Title: Schizosaccharomyces pombe H/ACA ribonucleoprotein complex subunit nop10 (nop10)

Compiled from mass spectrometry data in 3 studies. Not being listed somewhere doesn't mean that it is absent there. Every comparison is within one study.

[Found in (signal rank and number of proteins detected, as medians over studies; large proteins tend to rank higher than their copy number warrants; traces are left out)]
cultured cells [#1600 of 3000 (2 studies, 1100 to 2200)]

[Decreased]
thiamine (6 h, slp1 repression) vs 0 h — fission yeast p41-nmt1:slp1 cells grown in EMM — 1.6× (n=4)
phosphate-free medium for 12 h vs before starvation — Schizosaccharomyces pombe whole-cell lysates — 1.6×
phosphate-free medium for 24 h vs before starvation — Schizosaccharomyces pombe whole-cell lysates — 1.5×